Oryza sativa Os03g0709000 (Os03g0709000 protein)

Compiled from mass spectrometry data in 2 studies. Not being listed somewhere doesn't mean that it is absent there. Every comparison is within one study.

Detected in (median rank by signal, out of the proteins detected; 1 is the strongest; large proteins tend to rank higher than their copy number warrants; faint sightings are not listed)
- seed — #2400 of 6000 (1 study)
- leaf — #2900 of 7700 (2 studies, 2200 to 3600)

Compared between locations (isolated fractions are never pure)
- Oryza sativa; seed vs leaf: 1.7× higher (n=3)